# Gut metabolites of germ-free mice with experimental autoimmune encephalomyelitis, negative ion mode

Female C57BL/6 mice kept germ-free were induced to develop experimental autoimmune encephalomyelitis (EAE), a mouse model of multiple sclerosis. Their gut samples were profiled by liquid chromatography–mass spectrometry, detecting anions.

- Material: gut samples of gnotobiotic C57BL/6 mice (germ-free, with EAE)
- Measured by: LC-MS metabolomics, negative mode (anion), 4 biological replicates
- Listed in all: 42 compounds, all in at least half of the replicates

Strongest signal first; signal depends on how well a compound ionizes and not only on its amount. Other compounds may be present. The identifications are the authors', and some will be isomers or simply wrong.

{"rank": 1, "molecule": "Glucuronic acid"}
{"rank": 2, "molecule": "Gluconic acid"}
{"rank": 3, "molecule": "Citric acid"}
{"rank": 4, "molecule": "Lactic acid"}
{"rank": 5, "molecule": "Taurocholic acid"}
{"rank": 6, "molecule": "S-Sulfocysteine"}
{"rank": 7, "molecule": "Threonic acid"}
{"rank": 8, "molecule": "Glyceric acid"}
{"rank": 9, "molecule": "Glycolic acid"}
{"rank": 10, "molecule": "Glucaric acid"}
{"rank": 11, "molecule": "5-Oxoproline"}
{"rank": 12, "molecule": "Uric acid"}
{"rank": 13, "molecule": "Mucic acid"}
{"rank": 14, "molecule": "Isethionic acid"}
{"rank": 15, "molecule": "Malonic acid"}
{"rank": 16, "molecule": "Allantoic acid"}
{"rank": 17, "molecule": "Ferulic acid"}
{"rank": 18, "molecule": "Shikimic acid"}
{"rank": 19, "molecule": "Nicotinic acid"}
{"rank": 20, "molecule": "3-Hydroxypropionic acid"}
{"rank": 21, "molecule": "3-Hydroxybutyric acid"}
{"rank": 22, "molecule": "Malic acid"}
{"rank": 23, "molecule": "Lauric acid"}
{"rank": 24, "molecule": "Azelaic acid"}
{"rank": 25, "molecule": "Cysteine sulfinic acid"}
{"rank": 26, "molecule": "Nonanoic acid"}
{"rank": 27, "molecule": "Digalacturonic acid"}
{"rank": 28, "molecule": "Isocitric acid"}
{"rank": 29, "molecule": "Quinolinic acid"}
{"rank": 30, "molecule": "2-Hydroxyglutaric acid"}
{"rank": 31, "molecule": "XMP"}
{"rank": 32, "molecule": "N-Acetylleucine"}
{"rank": 33, "molecule": "4-Acetylbutyric acid"}
{"rank": 34, "molecule": "Pantothenic acid"}
{"rank": 35, "molecule": "cis-Aconitic acid"}
{"rank": 36, "molecule": "Octanoic acid"}
{"rank": 37, "molecule": "Hexanoic acid"}
{"rank": 38, "molecule": "Sebacic acid"}
{"rank": 39, "molecule": "CMP-N-acetylneuraminic acid"}
{"rank": 40, "molecule": "Decanoic acid"}
{"rank": 41, "molecule": "4-Pyridoxic acid"}
{"rank": 42, "molecule": "Dodecanedioic acid"}

Sugar acids lead the list, chiefly glucuronic and gluconic acid. Glucuronic acid is normally released from host glucuronide conjugates by bacterial enzymes.